Danio rerio ldb1a (LIM domain-binding protein 1-A) [O73715]

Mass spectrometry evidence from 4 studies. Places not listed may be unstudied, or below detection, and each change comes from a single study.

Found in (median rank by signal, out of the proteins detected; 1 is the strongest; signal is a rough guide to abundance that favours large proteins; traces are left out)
• embryo  #1800 of 7700 (1 study)
• retina  #820 of 1300 (1 study)
• PAC2 cells  #3300 of 6400 (1 study)
• larva  #3700 of 6000 (1 study)